## Sus scrofa DNA helicase (MCM3)

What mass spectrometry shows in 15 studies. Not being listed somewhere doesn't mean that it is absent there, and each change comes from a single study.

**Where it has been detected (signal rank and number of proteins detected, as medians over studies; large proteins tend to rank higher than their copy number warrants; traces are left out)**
- granulosa cells — #180 of 3700 (2 studies, 160 to 190)
- IPEC-J2 cells — #240 of 2000 (1 study)
- IPEC-J2 cells (Sus scrofa with Salmonella enterica) — #330 of 2100 (1 study)
- anterior pituitary cells — #670 of 6400 (1 study)
- pancreatic ductal organoids — #1600 of 8300 (1 study)
- peripheral blood mononuclear cells — #960 of 2800 (1 study)
- ileum — #1000 of 3300 (1 study)
- airway leukocytes — #940 of 2400 (1 study)
- liver — #1700 of 5600 (1 study)
- pancreas — #1800 of 6500 (2 studies, 930 to 2700)
- jejunum (Sus scrofa domesticus with Porcine epidemic diarrhea virus) — #820 of 1300 (1 study)
- proximal colon — #1400 of 3500 (1 study)
- distal colon — #1500 of 3200 (1 study)
- cecum — #1700 of 3500 (1 study)
- duodenum — #1800 of 3500 (1 study)
- breast — #1400 of 2200 (1 study)
- endometrium — #2600 of 5100 (1 study)
- lung — #3300 of 6100 (1 study)